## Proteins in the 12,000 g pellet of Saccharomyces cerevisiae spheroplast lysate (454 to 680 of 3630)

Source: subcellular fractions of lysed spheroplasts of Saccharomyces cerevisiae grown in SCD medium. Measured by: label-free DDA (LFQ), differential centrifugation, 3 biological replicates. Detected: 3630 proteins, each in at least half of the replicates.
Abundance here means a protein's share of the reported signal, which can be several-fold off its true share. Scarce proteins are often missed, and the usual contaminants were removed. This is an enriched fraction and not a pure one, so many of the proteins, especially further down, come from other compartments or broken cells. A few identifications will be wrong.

| rank | symbol | protein | share (%) |
| --- | --- | --- | --- |
| 454 | VAS1 | Valine--tRNA ligase, mitochondrial | 0.034 |
| 455 | ZRC1 | Vacuolar zinc transporter ZRC1 | 0.034 |
| 456 | SHR3 | Secretory component protein SHR3 | 0.034 |
| 457 | YLR419W | Putative ATP-dependent RNA helicase YLR419W | 0.034 |
| 458 | HXT1 | Low-affinity glucose transporter HXT1 | 0.034 |
| 459 | ERG5 | C-22 sterol desaturase ERG5 | 0.033 |
| 460 | PRS3 | Ribose-phosphate pyrophosphokinase 3 | 0.033 |
| 461 | YIP3 | Prenylated Rab acceptor 1 | 0.033 |
| 462 | TPA1 | Prolyl 3,4-dihydroxylase TPA1 | 0.033 |
| 463 | NOP7 | Pescadillo homolog | 0.033 |
| 464 | YBT1 | ATP-dependent bile acid permease | 0.033 |
| 465 | STI1 | Heat shock protein STI1 | 0.033 |
| 466 | GRX7 | Monothiol glutaredoxin-7 | 0.033 |
| 467 | YLR413W | Cell membrane protein YLR413W | 0.033 |
| 468 | DED81 | Asparagine--tRNA ligase, cytoplasmic | 0.033 |
| 469 | BMH2 | Protein BMH2 | 0.033 |
| 470 | TOH1 | Probable circularly permuted 1,3-beta-glucanase YJL171C | 0.033 |
| 471 | VMA10 | V-type proton ATPase subunit G | 0.033 |
| 472 | CYS3 | Cystathionine gamma-lyase | 0.033 |
| 473 | SCS7 | Ceramide very long chain fatty acid hydroxylase SCS7 | 0.033 |
| 474 | YIF1 | Protein transport protein YIF1 | 0.032 |
| 475 | FPR3 | Peptidyl-prolyl cis-trans isomerase | 0.032 |
| 476 | RHO3 | GTP-binding protein RHO3 | 0.032 |
| 477 | HYR1 | Glutathione peroxidase-like peroxiredoxin HYR1 | 0.032 |
| 478 | MAP1 | Methionine aminopeptidase 1 | 0.032 |
| 479 | YCK2 | Casein kinase I homolog 2 | 0.032 |
| 480 | ADE3 | C-1-tetrahydrofolate synthase, cytoplasmic | 0.032 |
| 481 | ERV29 | ER-derived vesicles protein ERV29 | 0.032 |
| 482 | UTP8 | U3 small nucleolar RNA-associated protein 8 | 0.032 |
| 483 | SEC22 | Protein transport protein SEC22 | 0.032 |
| 484 | RHO5 | GTP-binding protein RHO5 | 0.032 |
| 485 | LSM6 | LSM complex subunit LSM6 | 0.031 |
| 486 | STV1 | V-type proton ATPase subunit a, Golgi isoform | 0.031 |
| 487 | ABP1 | Actin-binding protein | 0.031 |
| 488 | RBD2 | Rhomboid-type serine protease 2 | 0.031 |
| 489 | RPB10 | DNA-directed RNA polymerases I, II, and III subunit RPABC5 | 0.031 |
| 490 | RPA12 | DNA-directed RNA polymerase I subunit RPA12 | 0.03 |
| 491 | ERG27 | 3-keto-steroid reductase ERG27 | 0.03 |
| 492 | DPS1 | Aspartate--tRNA ligase, cytoplasmic | 0.03 |
| 493 | ERG28 | Ergosterol biosynthetic protein 28 | 0.03 |
| 494 | TCB3 | Tricalbin-3 | 0.03 |
| 495 | ATG27 | Autophagy-related protein 27 | 0.03 |
| 496 | NOP4 | Nucleolar protein 4 | 0.03 |
| 497 | LEU1 | 3-isopropylmalate dehydratase | 0.03 |
| 498 | FCY2 | Purine-cytosine permease FCY2 | 0.03 |
| 499 | YCF1 | Metal resistance protein YCF1 | 0.03 |
| 500 | ASN1 | Asparagine synthetase [glutamine-hydrolyzing] 1 | 0.03 |
| 501 | ARO3 | Phospho-2-dehydro-3-deoxyheptonate aldolase, phenylalanine-inhibited | 0.03 |
| 502 | ASN2 | Asparagine synthetase [glutamine-hydrolyzing] 2 | 0.03 |
| 503 | YTM1 | Ribosome biogenesis protein YTM1 | 0.03 |
| 504 | IMD2 | Inosine-5'-monophosphate dehydrogenase 2 | 0.03 |
| 505 | RHO2 | GTP-binding protein RHO2 | 0.03 |
| 506 | TAT1 | Valine/tyrosine/tryptophan amino-acid permease 1 | 0.03 |
| 507 | ERG20 | Farnesyl pyrophosphate synthase | 0.03 |
| 508 | CDC11 | Cell division control protein 11 | 0.03 |
| 509 | CHO1 | CDP-diacylglycerol--serine O-phosphatidyltransferase | 0.03 |
| 510 | RPF2 | Ribosome biogenesis protein RPF2 | 0.03 |
| 511 | YIP4 | Protein YIP4 | 0.03 |
| 512 | NCE102 | Non-classical export protein 2 | 0.03 |
| 513 | PST2 | Protoplast secreted protein 2 | 0.029 |
| 514 | HEF3 | Elongation factor 3B | 0.029 |
| 515 | LCB2 | Serine palmitoyltransferase 2 | 0.029 |
| 516 | RPG1 | Eukaryotic translation initiation factor 3 subunit A | 0.029 |
| 517 | RER1 | Protein RER1 | 0.029 |
| 518 | LYP1 | Lysine-specific permease | 0.029 |
| 519 | DBP3 | ATP-dependent RNA helicase DBP3 | 0.029 |
| 520 | VPS16 | Vacuolar protein sorting-associated protein 16 | 0.029 |
| 521 | PHO86 | Inorganic phosphate transporter PHO86 | 0.029 |
| 522 | VPS21 | Vacuolar protein sorting-associated protein 21 | 0.029 |
| 523 | YPK1 | Serine/threonine-protein kinase YPK1 | 0.029 |
| 524 | ANP1 | Mannan polymerase II complex ANP1 subunit | 0.029 |
| 525 | GRS1 | Glycine--tRNA ligase 1, mitochondrial | 0.029 |
| 526 | FUI1 | Uridine permease | 0.029 |
| 527 | CIS3 | Cell wall mannoprotein CIS3 | 0.029 |
| 528 | SEC62 | Translocation protein SEC62 | 0.029 |
| 529 | LYS21 | Homocitrate synthase, mitochondrial | 0.029 |
| 530 | RIF1 | Telomere length regulator protein RIF1 | 0.029 |
| 531 | PDR5 | Pleiotropic ABC efflux transporter of multiple drugs | 0.029 |
| 532 | TMA7 | Translation machinery-associated protein 7 | 0.029 |
| 533 | ITR1 | Myo-inositol transporter 1 | 0.029 |
| 534 | NCR1 | NPC intracellular sterol transporter 1-related protein 1 | 0.028 |
| 535 | RRB1 | Ribosome assembly protein RRB1 | 0.028 |
| 536 | PHO90 | Low-affinity phosphate transporter PHO90 | 0.028 |
| 537 | GIS2 | Zinc finger protein GIS2 | 0.028 |
| 538 | RPB8 | DNA-directed RNA polymerases I, II, and III subunit RPABC3 | 0.028 |
| 539 | TRR1 | Thioredoxin reductase 1 | 0.028 |
| 540 | UTP21 | U3 small nucleolar RNA-associated protein 21 | 0.028 |
| 541 | FRS2 | Phenylalanine--tRNA ligase alpha subunit | 0.028 |
| 542 | RPC10 | DNA-directed RNA polymerases I, II, and III subunit RPABC4 | 0.028 |
| 543 | ADK1 | Adenylate kinase | 0.028 |
| 544 | STE2 | Pheromone alpha factor receptor | 0.028 |
| 545 | EMG1 | Ribosomal RNA small subunit methyltransferase NEP1 | 0.028 |
| 546 | COT1 | Vacuolar zinc transporter COT1 | 0.027 |
| 547 | EPS1 | ER-retained PMA1-suppressing protein 1 | 0.027 |
| 548 | SPT16 | FACT complex subunit SPT16 | 0.027 |
| 549 | YCP4 | Flavoprotein-like protein YCP4 | 0.027 |
| 550 | TKL2 | Transketolase 2 | 0.027 |
| 551 | VRG4 | GDP-mannose transporter 1 | 0.027 |
| 552 | OYE2 | NADPH dehydrogenase 2 | 0.027 |
| 553 | AKR1 | Palmitoyltransferase AKR1 | 0.027 |
| 554 | ARC1 | tRNA-aminoacylation cofactor ARC1 | 0.027 |
| 555 | GUK1 | Guanylate kinase | 0.027 |
| 556 | VAN1 | Mannan polymerase I complex VAN1 subunit | 0.027 |
| 557 | NIP1 | Eukaryotic translation initiation factor 3 subunit C | 0.027 |
| 558 | VMA5 | V-type proton ATPase subunit C | 0.027 |
| 559 | SEC66 | Translocation protein SEC66 | 0.027 |
| 560 | CPT1 | Cholinephosphotransferase 1 | 0.027 |
| 561 | PGA3 | Plasma membrane-associated coenzyme Q6 reductase PGA3 | 0.027 |
| 562 | PUF6 | Pumilio homology domain family member 6 | 0.027 |
| 563 | ATO3 | Ammonia transport outward protein 3 | 0.026 |
| 564 | CPS1 | Carboxypeptidase S | 0.026 |
| 565 | PRT1 | Eukaryotic translation initiation factor 3 subunit B | 0.026 |
| 566 | SUI3 | Eukaryotic translation initiation factor 2 subunit beta | 0.026 |
| 567 | GPD1 | Glycerol-3-phosphate dehydrogenase [NAD(+)] 1 | 0.026 |
| 568 | PBP1 | PAB1-binding protein 1 | 0.026 |
| 569 | YBR126W-A | Uncharacterized protein YBR126W-A | 0.026 |
| 570 | VTI1 | t-SNARE VTI1 | 0.026 |
| 571 | NOG1 | Nucleolar GTP-binding protein 1 | 0.026 |
| 572 | URA2 | Multifunctional protein URA2 | 0.026 |
| 573 | CDC1 | Cell division control protein 1 | 0.026 |
| 574 | CCT5 | T-complex protein 1 subunit epsilon | 0.026 |
| 575 | UTP22 | U3 small nucleolar RNA-associated protein 22 | 0.026 |
| 576 | TPO3 | Polyamine transporter 3 | 0.026 |
| 577 | CPR7 | Peptidyl-prolyl cis-trans isomerase CYP7 | 0.026 |
| 578 | NOP13 | Nucleolar protein 13 | 0.026 |
| 579 | THS1 | Threonine--tRNA ligase, cytoplasmic | 0.026 |
| 580 | CPR3 | Peptidyl-prolyl cis-trans isomerase C, mitochondrial | 0.026 |
| 581 | ALA1 | Alanine--tRNA ligase, mitochondrial | 0.026 |
| 582 | KAP123 | Importin subunit beta-4 | 0.026 |
| 583 | DPL1 | Sphingosine-1-phosphate lyase | 0.026 |
| 584 | THR4 | Threonine synthase | 0.026 |
| 585 | DIP5 | Dicarboxylic amino acid permease | 0.026 |
| 586 | BRE5 | UBP3-associated protein BRE5 | 0.025 |
| 587 | EMC5 | ER membrane protein complex subunit 5 | 0.025 |
| 588 | BAP2 | Leu/Val/Ile amino-acid permease | 0.025 |
| 589 | KRE9 | Cell wall synthesis protein KRE9 | 0.025 |
| 590 | PWP2 | Periodic tryptophan protein 2 | 0.025 |
| 591 | VTC1 | Vacuolar transporter chaperone complex subunit 1 | 0.025 |
| 592 | ILS1 | Isoleucine--tRNA ligase, cytoplasmic | 0.025 |
| 593 | VPS41 | Vacuolar protein sorting-associated protein 41 | 0.025 |
| 594 | PRC1 | Carboxypeptidase Y | 0.025 |
| 595 | AUR1 | Inositol phosphorylceramide synthase catalytic subunit AUR1 | 0.025 |
| 596 | SLC1 | 1-acyl-sn-glycerol-3-phosphate acyltransferase | 0.025 |
| 597 | MNN10 | Probable alpha-1,6-mannosyltransferase MNN10 | 0.025 |
| 598 | YIL108W | Putative zinc metalloproteinase YIL108W | 0.025 |
| 599 | UBC4 | Ubiquitin-conjugating enzyme E2 4 | 0.025 |
| 600 | KIN3 | Serine/threonine-protein kinase KIN3 | 0.025 |
| 601 | GGA2 | ADP-ribosylation factor-binding protein GGA2 | 0.025 |
| 602 | GLT1 | Glutamate synthase [NADH] | 0.025 |
| 603 | YPT52 | GTP-binding protein YPT52 | 0.025 |
| 604 | CDC60 | Leucine--tRNA ligase, cytoplasmic | 0.024 |
| 605 | DBP2 | ATP-dependent RNA helicase DBP2 | 0.024 |
| 606 | SNC1 | Synaptobrevin homolog 1 | 0.024 |
| 607 | ERG10 | Acetyl-CoA acetyltransferase | 0.024 |
| 608 | LSM5 | LSM complex subunit LSM5 | 0.024 |
| 609 | YMR226C | NADP-dependent 3-hydroxy acid dehydrogenase | 0.024 |
| 610 | ARO1 | Pentafunctional AROM polypeptide | 0.024 |
| 611 | OST2 | Dolichyl-diphosphooligosaccharide--protein glycosyltransferase subunit OST2 | 0.024 |
| 612 | LIA1 | Deoxyhypusine hydroxylase | 0.024 |
| 613 | TY1A-PR1/TY1A-A/TY1A-DR4/… | Transposon Ty1-PR1 Gag polyprotein | 0.024 |
| 614 | SEC31 | Protein transport protein SEC31 | 0.024 |
| 615 | GBP2 | Serine/arginine (SR)-type shuttling mRNA binding protein GBP2 | 0.024 |
| 616 | MPP10 | U3 small nucleolar RNA-associated protein MPP10 | 0.024 |
| 617 | PEP1 | Vacuolar protein sorting/targeting protein VPS10 | 0.024 |
| 618 | SPO14 | Phospholipase D1 | 0.024 |
| 619 | HCA4 | ATP-dependent RNA helicase HCA4 | 0.024 |
| 620 | NEW1 | [NU+] prion formation protein 1 | 0.024 |
| 621 | KTR6 | Mannosyltransferase KTR6 | 0.024 |
| 622 | CKA2 | Casein kinase II subunit alpha' | 0.024 |
| 623 | SEY1 | Protein SEY1 | 0.023 |
| 624 | CCT2 | T-complex protein 1 subunit beta | 0.023 |
| 625 | MCK1 | Protein kinase MCK1 | 0.023 |
| 626 | GET2 | Golgi to ER traffic protein 2 | 0.023 |
| 627 | ACB1 | Acyl-CoA-binding protein | 0.023 |
| 628 | YML6 | Large ribosomal subunit protein uL4m | 0.023 |
| 629 | KKQ8 | Probable serine/threonine-protein kinase KKQ8 | 0.023 |
| 630 | DLD3 | D-2-hydroxyglutarate--pyruvate transhydrogenase DLD3 | 0.023 |
| 631 | ENB1 | Siderophore iron transporter ENB1 | 0.023 |
| 632 | NEO1 | Phospholipid-transporting ATPase NEO1 | 0.023 |
| 633 | CAJ1 | Protein CAJ1 | 0.023 |
| 634 | NOC2 | Nucleolar complex protein 2 | 0.023 |
| 635 | CWP1 | Cell wall protein CWP1 | 0.023 |
| 636 | RSP5 | E3 ubiquitin-protein ligase RSP5 | 0.023 |
| 637 | PRP6 | Pre-mRNA-splicing factor 6 | 0.023 |
| 638 | CPA1 | Carbamoyl phosphate synthase arginine-specific small chain | 0.023 |
| 639 | PMC1 | Calcium-transporting ATPase 2 | 0.023 |
| 640 | RVB2 | RuvB-like protein 2 | 0.023 |
| 641 | SEC21 | Coatomer subunit gamma | 0.023 |
| 642 | TIF5 | Eukaryotic translation initiation factor 5 | 0.023 |
| 643 | GOS1 | Golgi SNAP receptor complex member 1 | 0.023 |
| 644 | YGR054W | Eukaryotic translation initiation factor 2A | 0.023 |
| 645 | SOF1 | Protein SOF1 | 0.023 |
| 646 | DIP2 | U3 small nucleolar RNA-associated protein 12 | 0.023 |
| 647 | ENA2 | Sodium/potassium exporting P-type ATPase 2 | 0.022 |
| 648 | YKT6 | Synaptobrevin homolog YKT6 | 0.022 |
| 649 | NBR9 | Endonuclease NBR9 | 0.022 |
| 650 | TIF35 | Eukaryotic translation initiation factor 3 subunit G | 0.022 |
| 651 | PYC2 | Pyruvate carboxylase 2 | 0.022 |
| 652 | HEM13 | Oxygen-dependent coproporphyrinogen-III oxidase | 0.022 |
| 653 | SCW4 | Probable family 17 glucosidase SCW4 | 0.022 |
| 654 | EIS1 | Eisosome protein 1 | 0.022 |
| 655 | PIR1 | Cell wall mannoprotein PIR1 | 0.022 |
| 656 | BZZ1 | Protein BZZ1 | 0.022 |
| 657 | LSM2 | LSM complex subunit LSM2 | 0.022 |
| 658 | RSA3 | Ribosome assembly protein 3 | 0.022 |
| 659 | VMA13 | V-type proton ATPase subunit H | 0.022 |
| 660 | IST2 | Increased sodium tolerance protein 2 | 0.022 |
| 661 | ECM16 | Probable ATP-dependent RNA helicase DHR1 | 0.022 |
| 662 | GDI1 | Rab GDP-dissociation inhibitor | 0.022 |
| 663 | SEC14 | SEC14 cytosolic factor | 0.022 |
| 664 | RSE1 | Pre-mRNA-splicing factor RSE1 | 0.022 |
| 665 | LSM12 | Protein LSM12 | 0.022 |
| 666 | RRP9 | Ribosomal RNA-processing protein 9 | 0.022 |
| 667 | POB3 | FACT complex subunit POB3 | 0.021 |
| 668 | GLY1 | Low specificity L-threonine aldolase | 0.021 |
| 669 | YPR063C | Uncharacterized protein YPR063C | 0.021 |
| 670 | PHO91 | Low-affinity phosphate transporter PHO91 | 0.021 |
| 671 | PRS4 | Ribose-phosphate pyrophosphokinase 4 | 0.021 |
| 672 | DEF1 | RNA polymerase II degradation factor 1 | 0.021 |
| 673 | LSM1 | LSM1-LSM7 complex subunit LSM1 | 0.021 |
| 674 | PXR1 | Protein PXR1 | 0.021 |
| 675 | RPL29 | Large ribosomal subunit protein eL29 | 0.021 |
| 676 | UTP18 | U3 small nucleolar RNA-associated protein 18 | 0.021 |
| 677 | PHO8 | Repressible alkaline phosphatase | 0.021 |
| 678 | MAK11 | Protein MAK11 | 0.021 |
| 679 | SRP101 | Signal recognition particle receptor subunit alpha homolog | 0.021 |
| 680 | HTZ1 | Histone H2A.Z | 0.021 |